# NDRG1 – N-myc downstream regulated 1 in Canis lupus

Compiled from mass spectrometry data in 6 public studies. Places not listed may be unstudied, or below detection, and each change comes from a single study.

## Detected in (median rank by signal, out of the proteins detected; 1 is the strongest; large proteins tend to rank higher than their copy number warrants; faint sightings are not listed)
* endothelial colony-forming cells | rank 260 of 7200 (1 study)
* mammary tumor | rank 330 of 2000 (1 study)
* SI-6 cells (Canis lupus familiaris with Influenza A virus) | rank 410 of 1300 (1 study)
* MDCK cells (Canis lupus familiaris with Influenza A virus) | rank 570 of 1300 (1 study)

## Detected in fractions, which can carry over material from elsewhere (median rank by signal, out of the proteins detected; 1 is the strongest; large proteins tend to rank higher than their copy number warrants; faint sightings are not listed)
* distal colon, mucus | rank 390 of 3600 (1 study)
* dog uterine stromal cells, extracellular vesicles | rank 420 of 2200 (1 study)
* jejunum, mucus | rank 630 of 3500 (1 study)
* ileum, mucus | rank 660 of 3100 (1 study)
* proximal colon, mucus | rank 700 of 3200 (1 study)
* duodenum, mucus | rank 770 of 3300 (1 study)

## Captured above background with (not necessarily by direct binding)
* BirA*-Afadin fusions vs BirA* alone, in streptavidin pull-downs of biotinylated proteins from MDCK T23 cells: 3.1-fold (n=2)